Title: Mus musculus Lamtor1 (Ragulator complex protein LAMTOR1) (entries 1 to 189 of 379)

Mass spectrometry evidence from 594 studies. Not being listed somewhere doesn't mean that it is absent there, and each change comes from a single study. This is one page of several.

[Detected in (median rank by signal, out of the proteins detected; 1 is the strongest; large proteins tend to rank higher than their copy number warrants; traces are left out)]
* mini-oocytes — no. 320 of 6000 (1 study)
* γδT17 cells — no. 430 of 6100 (1 study)
* liver-recruited macrophages — no. 380 of 4600 (1 study)
* astrocytes — no. 480 of 6800 (2 studies, 450 to 520)
* muscle-tendon junction — no. 380 of 3400 (1 study)
* 3T3-L1 adipocytes — no. 400 of 3000 (1 study)
* gonadal white adipocytes — no. 640 of 7600 (1 study)
* alveolar macrophages — no. 490 of 4000 (1 study)
* full-grown oocytes — no. 450 of 3200 (2 studies, 320 to 580)
* splenic red pulp macrophages — no. 650 of 6400 (1 study)
* mast cells — no. 680 of 6600 (1 study)
* tendon — no. 510 of 3600 (1 study)
* oocytes and preimplantation embryos — no. 450 of 2600 (1 study)
* Hoxb8-derived macrophages — no. 650 of 5100 (2 studies, 590 to 700)
* pancreatic cancer cells — no. 830 of 7100 (1 study)
* cultured microglia — no. 840 of 7000 (1 study)
* peritoneal macrophages — no. 870 of 6800 (1 study)
* pancreatic cancer organoids — no. 760 of 5100 (1 study)
* macrophages — no. 800 of 5500 (2 studies, 470 to 1100)
* cecal submucosal edema — no. 520 of 2100 (1 study)
* metaphase II oocytes — no. 460 of 1600 (1 study)
* spinal cord macrophages — no. 1100 of 8400 (1 study)
* Neuro-2a cells — no. 870 of 5200 (4 studies, 620 to 1900)
* peritoneal mast cells — no. 830 of 4700 (1 study)
* 1-cell embryo — no. 560 of 2000 (2 studies, 560 to 570)
* pulmonary artery smooth muscle cells — no. 610 of 2200 (1 study)
* 2-cell embryo — no. 560 of 1800 (2 studies, 540 to 590)
* tenocytes — no. 1000 of 6200 (1 study)
* microglia — no. 1000 of 6000 (9 studies, middle half 680 to 1100)
* oocytes — no. 820 of 3600 (4 studies, 650 to 2200)
* blastocyst — no. 900 of 4300 (4 studies, 710 to 1600)
* nucleus pulposus — no. 900 of 4300 (1 study)
* hippocampal neurons — no. 1200 of 7300 (2 studies, 900 to 1500)
* morula — no. 800 of 3300 (3 studies, 480 to 1500)
* MII oocytes — no. 920 of 3800 (4 studies, 340 to 1600)
* GT1-7 cells — no. 920 of 3700 (1 study)
* dentate gyrus — no. 970 of 3800 (2 studies, 940 to 990)
* renal proximal tubule cells — no. 710 of 2000 (1 study)
* gonadal adipose tissue — no. 1300 of 6400 (1 study)
* spermatocytes — no. 1300 of 7000 (1 study)
* late 1-cell embryo — no. 1200 of 5200 (2 studies, 1000 to 1300)
* late 2-cell embryo — no. 1200 of 5200 (2 studies, 970 to 1400)
* small cell lung cancer cells — no. 1200 of 5700 (1 study)
* dorsal root ganglion macrophages — no. 720 of 1900 (1 study)
* 4-cell embryo — no. 760 of 2000 (3 studies, 620 to 1100)
* C2C12 myotubes — no. 1000 of 3700 (4 studies, 320 to 2600)
* bone marrow-derived macrophages (Mus musculus with Mycobacterium avium) — no. 780 of 2100 (1 study)
* cortical thymic epithelial cells — no. 920 of 2900 (1 study)
* osteoclasts — no. 1000 of 3400 (1 study)
* pericytes — no. 1200 of 5000 (1 study)
* epididymal white adipose tissue — no. 1300 of 5300 (4 studies, 1000 to 1800)
* 8-cell embryo — no. 770 of 1900 (4 studies, 670 to 1300)
* pancreatic islets — no. 1400 of 5900 (5 studies, 670 to 2200)
* Hoxb8-derived neutrophils — no. 1100 of 3900 (1 study)
* subcutaneous white adipose tissue — no. 1400 of 6100 (3 studies, 1200 to 1400)
* bone marrow-derived dendritic cells — no. 970 of 2900 (2 studies, 790 to 1100)
* pancreatic epithelial cells — no. 1400 of 5400 (1 study)
* calvarial osteoblasts — no. 1300 of 4800 (1 study)
* bone marrow — no. 1500 of 6200 (3 studies, 1500 to 1600)
* mixed forebrain culture — no. 1100 of 3300 (1 study)
* MutuDC cells — no. 1500 of 6400 (1 study)
* pancreatic beta cells — no. 1000 of 2700 (2 studies, 160 to 1800)
* hepatocytes — no. 1600 of 6600 (3 studies, 780 to 5200)
* bone marrow neutrophils — no. 1300 of 4000 (3 studies, 680 to 1800)
* immortalized bone marrow-derived macrophages — no. 1300 of 4400 (5 studies, 780 to 3800)
* lymph node fibroblastic reticular cells — no. 1000 of 2800 (1 study)
* embryonic cerebral cortex — no. 1600 of 6200 (2 studies, 1400 to 1800)
* intestine — no. 1800 of 7800 (2 studies, 1200 to 2400)
* Th2 cells — no. 1700 of 7200 (1 study)
* bone marrow-derived macrophages — no. 1200 of 3600 (13 studies, middle half 680 to 1400)
* midbrain — no. 1500 of 5100 (1 study)
* intestinal epithelial cells — no. 1800 of 7300 (1 study)
* immortalized macrophages — no. 1200 of 3400 (2 studies, 700 to 1700)
* reprogrammed hepatocytes — no. 1300 of 3800 (1 study)
* brown adipose tissue — no. 1500 of 5300 (7 studies, 1200 to 2200)
* IMG microglial cells — no. 1900 of 7700 (2 studies, 1600 to 2100)
* peritoneal exudate cells — no. 1500 of 4700 (1 study)
* nucleus accumbens — no. 1600 of 5400 (1 study)
* adipose tissue — no. 1700 of 6500 (1 study)
* glomerulus — no. 1400 of 4200 (5 studies, 1000 to 2700)
* cortical cultures — no. 1400 of 4200 (1 study)
* RAW264.7 cells (Mus musculus with Streptococcus suis) — no. 1200 of 2800 (1 study)
* colon (Mus musculus with Citrobacter rodentium) — no. 1500 of 4700 (1 study)
* germinal vesicle oocytes — no. 1300 of 3800 (2 studies, 570 to 2100)
* Hepa 1-6 cells — no. 1700 of 6100 (2 studies, 1600 to 1800)
* cerebral microvessels — no. 1100 of 2300 (1 study)
* thymus — no. 2000 of 7800 (3 studies, 1800 to 2100)
* aortic arch — no. 910 of 1700 (1 study)
* glomeruli — no. 2200 of 9700 (1 study)
* TtT/GF cells — no. 990 of 2000 (1 study)
* kidney tubules — no. 1700 of 6100 (2 studies, 1600 to 1900)
* bone marrow monocytes — no. 1400 of 4100 (1 study)
* monocytic MDSCs — no. 980 of 1900 (1 study)
* neuroblastoma tumor — no. 2100 of 8200 (2 studies, 1800 to 2400)
* Y1 cells — no. 1300 of 3400 (1 study)
* hepatoma cells — no. 2100 of 8600 (1 study)
* cortical neurons — no. 1700 of 5200 (6 studies, 1200 to 2200)
* sciatic nerve — no. 1900 of 7000 (3 studies, 1900 to 2000)
* cortical cultures (Mus musculus with Human alphaherpesvirus 1) — no. 1500 of 4100 (1 study)
* cultured hippocampal neurons — no. 1600 of 4400 (1 study)
* preosteoclasts — no. 1700 of 5600 (1 study)
* intestinal organoids — no. 1600 of 4600 (3 studies, 1200 to 1700)
* AML cells — no. 1800 of 5600 (1 study)
* MIN6 cells — no. 1800 of 5600 (2 studies, 1700 to 1800)
* intestinal crypts — no. 1400 of 3800 (2 studies, 670 to 2200)
* BMA3.1A7 cells — no. 1800 of 5500 (1 study)
* RAW264.7 cells — no. 1700 of 5100 (4 studies, 1400 to 2100)
* paw skin — no. 2000 of 6900 (2 studies, 1900 to 2000)
* neural stem cells — no. 1900 of 6500 (2 studies, 1300 to 2500)
* lung neutrophils — no. 1500 of 4200 (1 study)
* kidney abscess (Mus musculus with Staphylococcus aureus) — no. 1100 of 2100 (1 study)
* primary myoblasts — no. 1700 of 5000 (2 studies, 1700 to 1800)
* embryo — no. 1800 of 5400 (2 studies, 1100 to 2500)
* B16-F10 cells — no. 2100 of 7400 (1 study)
* natural killer cells — no. 1700 of 4600 (2 studies, 1000 to 2300)
* brain endothelial cells — no. 1700 of 4900 (4 studies, 1300 to 2000)
* hematopoietic progenitor cells — no. 2000 of 6600 (1 study)
* fibroblasts — no. 2000 of 6400 (2 studies, 1800 to 2100)
* lung tumor — no. 1700 of 5000 (2 studies, 1500 to 2000)
* kidney glomerulus — no. 2300 of 8800 (1 study)
* pancreas — no. 2200 of 7400 (2 studies, 2100 to 2200)
* CGR8 cells — no. 2000 of 6000 (1 study)
* cortical neurons (Mus musculus with West Nile virus) — no. 1800 of 4800 (1 study)
* B cells — no. 2000 of 6000 (3 studies, 1800 to 4300)
* CD8+ T cells — no. 2100 of 6700 (10 studies, middle half 1600 to 3000)
* soleus muscle — no. 1700 of 4500 (6 studies, 1100 to 2500)
* leukemia stem cells — no. 2000 of 6100 (2 studies, 840 to 3200)
* colon epithelial cells — no. 1800 of 4700 (5 studies, 1600 to 2700)
* reticulocytes — no. 1300 of 2500 (1 study)
* blood myeloid cells — no. 2000 of 6000 (1 study)
* KP-1 cells — no. 1600 of 3600 (1 study)
* LM3 cells — no. 2000 of 5800 (1 study)
* jejunum — no. 2200 of 6700 (2 studies, 1900 to 2500)
* forepaw — no. 1600 of 3500 (1 study)
* bone marrow-derived dendritic cells (Mus musculus with Murine coronavirus) — no. 1400 of 2600 (1 study)
* heart infarct border zone — no. 1500 of 2900 (1 study)
* activated B cells — no. 2400 of 7800 (2 studies, 2100 to 2700)
* AML12 cells — no. 1700 of 4100 (3 studies, 1500 to 1700)
* spleen — no. 2200 of 6600 (11 studies, middle half 1800 to 2800)
* J774A.1 cells — no. 2100 of 5900 (1 study)
* large intestine — no. 2300 of 7300 (1 study)
* stomach — no. 2400 of 7700 (3 studies, 1900 to 2900)
* left ventricle — no. 1900 of 4800 (5 studies, 1300 to 2600)
* cancer-associated fibroblasts — no. 2000 of 5500 (1 study)
* cardiac endothelial cells — no. 1300 of 2100 (1 study)
* skeletal muscle — no. 1700 of 3700 (10 studies, middle half 1400 to 2100)
* fetal liver HSPCs — no. 1700 of 3800 (1 study)
* embryonic fibroblasts — no. 1900 of 4700 (25 studies, middle half 1200 to 2300)
* NCU10K cells — no. 1700 of 3600 (1 study)
* Hoxb8 progenitor cells — no. 1900 of 4800 (1 study)
* abscess interface (Mus musculus with Staphylococcus aureus) — no. 1300 of 2200 (1 study)
* back skin — no. 1700 of 3600 (1 study)
* visceral adipose tissue — no. 2200 of 6300 (2 studies, 1800 to 2700)
* lung — no. 2200 of 6000 (14 studies, middle half 1700 to 2700)
* skin — no. 2100 of 5500 (2 studies, 1700 to 2500)
* forearm bone — no. 2300 of 6400 (1 study)
* right ventricle — no. 2000 of 4900 (3 studies, 1600 to 2000)
* retina — no. 2000 of 4800 (7 studies, 1000 to 3500)
* heart left ventricle — no. 1900 of 4600 (2 studies, 1700 to 2100)
* Pfa1 embryonic fibroblasts — no. 1500 of 2800 (1 study)
* colon — no. 2500 of 7500 (5 studies, 1200 to 3800)
* preCFU-E bone marrow progenitors — no. 1900 of 4400 (1 study)
* bEnd.3 cells — no. 2100 of 5300 (2 studies, 1900 to 2300)
* cortico-hippocampal neurons — no. 1800 of 3800 (1 study)
* frontal cortex — no. 2100 of 5400 (2 studies, 1500 to 2800)
* E0771 cells — no. 2300 of 6000 (1 study)
* preMegE bone marrow progenitors — no. 1900 of 4200 (1 study)
* primary hepatocytes — no. 2100 of 4900 (2 studies, 1200 to 3000)
* pluripotent stem cells — no. 2500 of 7000 (1 study)
* prostate — no. 1600 of 3100 (2 studies, 1500 to 1700)
* colon epithelium (Mus musculus with Citrobacter rodentium) — no. 2400 of 6300 (1 study)
* hippocampal CA pyramidal cell layer — no. 1800 of 3800 (1 study)
* quadriceps muscle — no. 2000 of 4700 (2 studies, 1900 to 2200)
* heart — no. 1900 of 4200 (23 studies, middle half 1600 to 2300)
* hypothalamus — no. 2400 of 6300 (5 studies, 1300 to 3100)
* femur — no. 2400 of 6200 (1 study)
* subcutaneous adipose tissue — no. 2400 of 6200 (2 studies, 2000 to 2800)
* left atrium — no. 2200 of 5500 (1 study)
* spleen T cells — no. 1700 of 3300 (1 study)
* dentate gyrus granule cell layer — no. 1900 of 3700 (1 study)
* kidney medullary cells — no. 2000 of 4200 (1 study)
* brain — no. 2300 of 5800 (30 studies, middle half 1900 to 2800)
* Pfa1 cells — no. 1900 of 4100 (1 study)
* pelvis — no. 2400 of 6100 (1 study)
* testis — no. 2600 of 7200 (5 studies, 480 to 4000)
* marginal zone B cells — no. 2100 of 4900 (1 study)
* splenic marginal zone B cells — no. 2200 of 4900 (1 study)
* gastruloids — no. 2200 of 5000 (1 study)
* right atrium — no. 2300 of 5500 (1 study)